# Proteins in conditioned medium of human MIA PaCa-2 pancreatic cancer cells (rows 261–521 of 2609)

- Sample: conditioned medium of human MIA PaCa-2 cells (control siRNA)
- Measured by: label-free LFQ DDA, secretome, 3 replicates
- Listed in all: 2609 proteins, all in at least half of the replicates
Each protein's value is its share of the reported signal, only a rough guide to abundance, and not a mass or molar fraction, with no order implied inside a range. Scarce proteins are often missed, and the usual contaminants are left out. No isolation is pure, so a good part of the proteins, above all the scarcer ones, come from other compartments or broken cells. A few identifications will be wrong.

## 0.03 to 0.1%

| gene | protein name |
| --- | --- |
| AARS1 | Alanine--tRNA ligase, cytoplasmic |
| ABHD14B | Putative protein-lysine deacylase ABHD14B |
| ACAT2 | Acetyl-CoA acetyltransferase, cytosolic |
| ACLY | ATP-citrate synthase |
| ACOT7 | Cytosolic acyl coenzyme A thioester hydrolase |
| ACTR3 | Actin-related protein 3 |
| ADAM10 | Disintegrin and metalloproteinase domain-containing protein 10 |
| ADAM9 | Disintegrin and metalloproteinase domain-containing protein 9 |
| AHNAK | Neuroblast differentiation-associated protein AHNAK |
| AKR1C1 | Aldo-keto reductase family 1 member C1 |
| ANP32A | Acidic leucine-rich nuclear phosphoprotein 32 family member A |
| ANP32B | Acidic leucine-rich nuclear phosphoprotein 32 family member B |
| ANXA1 | Annexin A1 |
| AP2A1 | AP-2 complex subunit alpha-1 |
| ARCN1 | Coatomer subunit delta |
| ARPC2 | Actin-related protein 2/3 complex subunit 2 |
| ATIC | Bifunctional purine biosynthesis protein ATIC |
| ATRN | Attractin |
| B4GAT1 | Beta-1,4-glucuronyltransferase 1 |
| BSG | Basigin |
| BTD | Biotinidase |
| C1QBP | Complement component 1 Q subcomponent-binding protein, mitochondrial |
| CALB2 | Calretinin |
| CALU | Calumenin |
| CAND1 | Cullin-associated NEDD8-dissociated protein 1 |
| CANT1 | Soluble calcium-activated nucleotidase 1 |
| CAPG | Macrophage-capping protein |
| CAPN2 | Calpain-2 catalytic subunit |
| CAPNS1 | Calpain small subunit 1 |
| CAPRIN1 | Caprin-1 |
| CAPZA1 | F-actin-capping protein subunit alpha-1 |
| CAST | Calpastatin |
| CBX3 | Chromobox protein homolog 3 |
| CCT7 | T-complex protein 1 subunit eta |
| CDC37 | Hsp90 co-chaperone Cdc37 |
| CENPF | Centromere protein F |
| CFL2 | Cofilin-2 |
| CHORDC1 | Cysteine and histidine-rich domain-containing protein 1 |
| COL6A2 | Collagen alpha-2(VI) chain |
| COPB1 | Coatomer subunit beta |
| CORO1C | Coronin-1C |
| CRISPLD2 | Cysteine-rich secretory protein LCCL domain-containing 2 |
| CRKL | Crk-like protein |
| CSE1L | Exportin-2 |
| CTSV | Cathepsin L2 |
| CYCS | Cytochrome c |
| DARS1 | Aspartate--tRNA ligase, cytoplasmic |
| DDT/DDTL | D-dopachrome decarboxylase |
| DDX21 | Nucleolar RNA helicase 2 |
| DHX9 | ATP-dependent RNA helicase A |
| DNAJB11 | DnaJ homolog subfamily B member 11 |
| DNASE2 | Deoxyribonuclease-2-alpha |
| DSG2 | Desmoglein-2 |
| DST | Dystonin |
| DSTN | Destrin |
| DUT | Deoxyuridine 5'-triphosphate nucleotidohydrolase, mitochondrial |
| DYNC1H1 | Cytoplasmic dynein 1 heavy chain 1 |
| DYNC2H1 | Cytoplasmic dynein 2 heavy chain 1 |
| EEF1A2 | Elongation factor 1-alpha 2 |
| EEF1B2 | Elongation factor 1-beta |
| EEF1D | Elongation factor 1-delta |
| EIF1AX/EIF1AY | Eukaryotic translation initiation factor 1A, X-chromosomal |
| EIF2S1 | Eukaryotic translation initiation factor 2 subunit 1 |
| EIF2S3/EIF2S3B | Eukaryotic translation initiation factor 2 subunit 3 |
| EIF3A | Eukaryotic translation initiation factor 3 subunit A |
| EIF3C/EIF3CL | Eukaryotic translation initiation factor 3 subunit C |
| EIF3L | Eukaryotic translation initiation factor 3 subunit L |
| EIF4G1 | Eukaryotic translation initiation factor 4 gamma 1 |
| EIF5B | Eukaryotic translation initiation factor 5B |
| ELAVL1 | ELAV-like protein 1 |
| ENO2 | Gamma-enolase |
| EPHA2 | Ephrin type-A receptor 2 |
| EPHA4 | Ephrin type-A receptor 4 |
| EPRS1 | Bifunctional glutamate/proline--tRNA ligase |
| ETF1 | Eukaryotic peptide chain release factor subunit 1 |
| FAT1 | Protocadherin Fat 1 |
| FH | Fumarate hydratase, mitochondrial |
| FKBP1A | Peptidyl-prolyl cis-trans isomerase FKBP1A |
| FSCN1 | Fascin |
| FTH1 | Ferritin heavy chain |
| FUBP1 | Far upstream element-binding protein 1 |
| FUS | RNA-binding protein FUS |
| G3BP1 | Ras GTPase-activating protein-binding protein 1 |
| GALNS | N-acetylgalactosamine-6-sulfatase |
| GANAB | Neutral alpha-glucosidase AB |
| GART | Trifunctional purine biosynthetic protein adenosine-3 |
| GBA1 | Lysosomal acid glucosylceramidase |
| GBE1 | 1,4-alpha-glucan-branching enzyme |
| GLOD4 |  |
| GLRX3 | Glutaredoxin-3 |
| GM2A | Ganglioside GM2 activator |
| GMPS | GMP synthase [glutamine-hydrolyzing] |
| GNS | N-acetylglucosamine-6-sulfatase |
| GPC1 | Glypican-1 |
| GRB2 | Growth factor receptor-bound protein 2 |
| GSS | Glutathione synthetase |
| GSTO1 | Glutathione S-transferase omega-1 |
| H2AZ2/H2AZ1 | Histone H2A.V |
| H3C15/H3-4/H3-3A/… | Histone H3.2 |
| HEXA | Beta-hexosaminidase subunit alpha |
| HINT1 | Adenosine 5'-monophosphoramidase HINT1 |
| HLA-A | HLA class I histocompatibility antigen, A alpha chain |
| HMGB2 | High mobility group protein B2 |
| HNRNPF | Heterogeneous nuclear ribonucleoprotein F |
| HNRNPL | Heterogeneous nuclear ribonucleoprotein L |
| HPRT1 | Hypoxanthine-guanine phosphoribosyltransferase |
| HSP90AB4P | Putative heat shock protein HSP 90-beta 4 |
| HSPA9 | Stress-70 protein, mitochondrial |
| HSPB1 | Heat shock protein beta-1 |
| HSPE1 | 10 kDa heat shock protein, mitochondrial |
| HYOU1 | Hypoxia up-regulated protein 1 |
| ICAM5 | Intercellular adhesion molecule 5 |
| IDH1 | Isocitrate dehydrogenase [NADP] cytoplasmic |
| ILF2 | Interleukin enhancer-binding factor 2 |
| IPO7 | Importin-7 |
| ISG15 | Ubiquitin-like protein ISG15 |
| KARS1 | Lysine--tRNA ligase |
| KIF23 | Kinesin-like protein KIF23 |
| KIF5B | Kinesin-1 heavy chain |
| KLK6 | Kallikrein-6 |
| KRT19 | Keratin, type I cytoskeletal 19 |
| KTN1 | Kinectin |
| LAMP2 | Lysosome-associated membrane glycoprotein 2 |
| LGALS3BP | Galectin-3-binding protein |
| LMAN2 | Vesicular integral-membrane protein VIP36 |
| LMNB2 | Lamin-B2 |
| LRRC59 | Leucine-rich repeat-containing protein 59 |
| LTA4H | Leukotriene A-4 hydrolase |
| MACF1 | Microtubule actin crosslinking factor 1 |
| MAP4 | Microtubule-associated protein 4 |
| MAT2A | S-adenosylmethionine synthase isoform type-2 |
| MCM3 | DNA replication licensing factor MCM3 |
| MCM6 | DNA replication licensing factor MCM6 |
| MELTF | Melanotransferrin |
| MYL12A/MYL12B/MYL9 | Myosin regulatory light chain 12A |
| NACA | Nascent polypeptide-associated complex subunit alpha |
| NAMPT | Nicotinamide phosphoribosyltransferase |
| NAP1L1 | Nucleosome assembly protein 1-like 1 |
| NARS1 | Asparagine--tRNA ligase, cytoplasmic |
| NASP | Nuclear autoantigenic sperm protein |
| NOLC1 | Nucleolar and coiled-body phosphoprotein 1 |
| NUDT5 | ADP-sugar pyrophosphatase |
| NUMA1 | Nuclear mitotic apparatus protein 1 |
| NUTF2 | Nuclear transport factor 2 |
| OLA1 | Obg-like ATPase 1 |
| PAFAH1B1 | Platelet-activating factor acetylhydrolase IB subunit beta |
| PAICS | Bifunctional phosphoribosylaminoimidazole carboxylase/phosphoribosylaminoimidazole succinocarboxamide synthetase |
| PAM | Peptidyl-glycine alpha-amidating monooxygenase |
| PARP1 | Poly [ADP-ribose] polymerase 1 |
| PCBD1 | Pterin-4-alpha-carbinolamine dehydratase |
| PCBP1 | Poly(rC)-binding protein 1 |
| PCDH1 | Protocadherin-1 |
| PDCD5 | Programmed cell death protein 5 |
| PDIA6 | Protein disulfide-isomerase A6 |
| PLAUR | Urokinase plasminogen activator surface receptor |
| PNP | Purine nucleoside phosphorylase |
| PPT1 | Palmitoyl-protein thioesterase 1 |
| PRDX4 | Peroxiredoxin-4 |
| PRMT1 | Protein arginine N-methyltransferase 1 |
| PSMA2 | Proteasome subunit alpha type-2 |
| PSMA6 | Proteasome subunit alpha type-6 |
| PSMA7 | Proteasome subunit alpha type-7 |
| PSMB1 | Proteasome subunit beta type-1 |
| PSMB3 | Proteasome subunit beta type-3 |
| PSMB4 | Proteasome subunit beta type-4 |
| PSMB5 | Proteasome subunit beta type-5 |
| PSMB6 | Proteasome subunit beta type-6 |
| PSMB7 | Proteasome subunit beta type-7 |
| PSMC2 | 26S proteasome regulatory subunit 7 |
| PSMD1 | 26S proteasome non-ATPase regulatory subunit 1 |
| PSMD2 | 26S proteasome non-ATPase regulatory subunit 2 |
| PTGES3 | Prostaglandin E synthase 3 |
| PTMS | Parathymosin |
| PUF60 | Poly(U)-binding-splicing factor PUF60 |
| PVR | Poliovirus receptor |
| RAD23B | UV excision repair protein RAD23 homolog B |
| RAN | GTP-binding nuclear protein Ran |
| RANBP1 | Ran-specific GTPase-activating protein |
| RARS1 | Arginine--tRNA ligase, cytoplasmic |
| RBM8A | RNA-binding protein 8A |
| RDX | Radixin |
| RNASE4 | Ribonuclease 4 |
| RNASET2 | Ribonuclease T2 |
| RPL12 | Large ribosomal subunit protein uL11 |
| RPLP0 | Large ribosomal subunit protein uL10 |
| RPLP1 | Large ribosomal subunit protein P1 |
| RPS2 | Small ribosomal subunit protein uS5 |
| RPSA | Small ribosomal subunit protein uS2 |
| RRBP1 | Ribosome-binding protein 1 |
| RTN4 | Reticulon |
| RUVBL1 | RuvB-like 1 |
| RUVBL2 | RuvB-like 2 |
| SDC4 | Syndecan-4 |
| SDCBP | Syntenin-1 |
| SERPINB6 | Serpin B6 |
| SERPINB9 | Serpin B9 |
| SERPINE1 | Plasminogen activator inhibitor 1 |
| SERPINH1 | Serpin H1 |
| SF3A1 | Splicing factor 3A subunit 1 |
| SF3B2 | Splicing factor 3B subunit 2 |
| SF3B3 | Splicing factor 3B subunit 3 |
| SFN | 14-3-3 protein sigma |
| SH3BGRL3 | SH3 domain-binding glutamic acid-rich-like protein 3 |
| SIAE | Sialate O-acetylesterase |
| SKP1 | S-phase kinase-associated protein 1 |
| SLC39A10 | Zinc transporter ZIP10 |
| SLC3A2 | Amino acid transporter heavy chain SLC3A2 |
| SMC1A | Structural maintenance of chromosomes protein 1A |
| SND1 | Staphylococcal nuclease domain-containing protein 1 |
| SNRNP200 | U5 small nuclear ribonucleoprotein 200 kDa helicase |
| SNU13 | NHP2-like protein 1 |
| SRSF1 | Serine/arginine-rich splicing factor 1 |
| SSB | Lupus La protein |
| ST13/ST13P5/ST13P4 | Hsc70-interacting protein |
| STMN1 | Stathmin |
| STRAP | Serine-threonine kinase receptor-associated protein |
| SUB1 | Activated RNA polymerase II transcriptional coactivator p15 |
| SUPT16H | FACT complex subunit SPT16 |
| TARS1 | Threonine--tRNA ligase 1, cytoplasmic |
| TCOF1 | Treacle protein |
| TGFBI | Transforming growth factor-beta-induced protein ig-h3 |
| TGFBR3 | Transforming growth factor beta receptor type 3 |
| TGM2 | Protein-glutamine gamma-glutamyltransferase 2 |
| TGOLN2 | Trans-Golgi network integral membrane protein 2 |
| TNFRSF1A | Tumor necrosis factor receptor superfamily member 1A |
| TNPO1 | Transportin-1 |
| TPM4 | Tropomyosin alpha-4 chain |
| TSN | Translin |
| TUBB4B | Tubulin beta-4B chain |
| TWF2 | Twinfilin-2 |
| TWSG1 | Twisted gastrulation protein homolog 1 |
| TXNDC17 | Thioredoxin domain-containing protein 17 |
| TXNDC5 | Thioredoxin domain-containing protein 5 |
| TXNL1 | Thioredoxin-like protein 1 |
| U2AF2 | Splicing factor U2AF 65 kDa subunit |
| UBE2N/UBE2NL | Ubiquitin-conjugating enzyme E2 N |
| UBQLN1 | Ubiquilin-1 |
| USP14 | Ubiquitin carboxyl-terminal hydrolase 14 |
| VASP | Vasodilator-stimulated phosphoprotein |
| VPS35 | Vacuolar protein sorting-associated protein 35 |
| XPO1 | Exportin-1 |
| XRCC6 | X-ray repair cross-complementing protein 6 |
| YBX1 | Y-box-binding protein 1 |
| YWHAB | 14-3-3 protein beta/alpha |
| YWHAH | 14-3-3 protein eta |

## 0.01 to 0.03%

| gene name | name |
| --- | --- |
| AIFM1 | Apoptosis-inducing factor 1, mitochondrial |
| ANGPTL4 | Angiopoietin-related protein 4 |
| ANXA2/ANXA2P2 | Annexin A2 |
| CBR1 | Carbonyl reductase [NADPH] 1 |
| CDV3 | Protein CDV3 homolog |
| ELOC | Elongin-C |
| GNB1 | Guanine nucleotide-binding protein G(I)/G(S)/G(T) subunit beta-1 |
| HMGN1 | Non-histone chromosomal protein HMG-14 |
| HNRNPH1 | Heterogeneous nuclear ribonucleoprotein H |
| LASP1 | LIM and SH3 domain protein 1 |
| PEPD | Xaa-Pro dipeptidase |
| PTPRS | Receptor-type tyrosine-protein phosphatase S |
| RPS3A | Small ribosomal subunit protein eS1 |
| SNRPD2 | Small nuclear ribonucleoprotein Sm D2 |
| UBE2V1 | Ubiquitin-conjugating enzyme E2 variant 1 |
| XRCC5 | X-ray repair cross-complementing protein 5 |